== Elongation factor P--(R)-beta-lysine ligase (epmA) in Escherichia coli ==

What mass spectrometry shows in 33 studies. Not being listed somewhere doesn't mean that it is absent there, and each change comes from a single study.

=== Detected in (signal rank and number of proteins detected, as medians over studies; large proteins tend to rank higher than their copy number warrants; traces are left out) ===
cultured cells (Escherichia coli with Escherichia virus T7) [rank 990 of 2700 (1 study)]
cultured cells [rank 1000 of 2100 (24 studies, middle half 850 to 1300)]
biofilm [rank 1300 of 2500 (1 study)]
cultured cells (Escherichia coli with Escherichia phage hildybeyeler) [rank 1500 of 2400 (1 study)]

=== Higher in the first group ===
aerobic vs anaerobic growth, wild type — Escherichia coli K-12 MG1655 cells grown in MOPS glucose minimal medium — 1.8-fold (n=3)
nitroxoline-resistant mutant M7 vs wild type — Escherichia coli ATCC 25922 grown to early stationary phase in Mueller-Hinton broth — 1.6-fold (n=4)
corramycin (0.125x MIC) vs DMSO — Escherichia coli ATCC 25922 cells grown in LB to early stationary phase — 1.7-fold (n=4)
glucose plus casamino acids vs glucose only, strain LY177 — Escherichia coli cells grown in M9 minimal medium — 1.5-fold (n=3)

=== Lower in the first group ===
editing-deficient IleRS vs wild-type IleRS, both with clpB deletion and valine added — Escherichia coli K-12 cells — 1.7-fold (n=4)
rpoB H526Y mutant vs wild type — Escherichia coli MG1655 cultures grown to mid-log phase — 2-fold (n=3)
tusA deletion vs wild type — Escherichia coli BW25113 cells grown anaerobically in LB with nitrate — 1.5-fold (n=3)
Resc4 expression vs natural metC expression — soluble fraction of E. coli delta metC cells grown in minimal medium to stationary phase — 2-fold (n=3)